**Alpha-1,4 glucan phosphorylase (PYGB) in Oryctolagus cuniculus**

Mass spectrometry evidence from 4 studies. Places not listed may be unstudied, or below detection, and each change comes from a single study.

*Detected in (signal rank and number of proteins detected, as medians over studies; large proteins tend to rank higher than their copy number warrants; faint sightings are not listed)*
• heart left ventricle	rank 110 of 4300 (1 study)
• seminal plasma	rank 230 of 390 (1 study)
• liver	rank 470 of 1100 (1 study)
• liver (Oryctolagus cuniculus with Rabbit haemorrhagic disease virus)	rank 580 of 1200 (1 study)

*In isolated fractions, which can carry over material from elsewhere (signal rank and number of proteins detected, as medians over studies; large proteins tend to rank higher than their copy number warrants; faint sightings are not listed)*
• brain, extracellular vesicles	rank 38 of 1600 (1 study)
• sperm, membranes	rank 60 of 680 (1 study)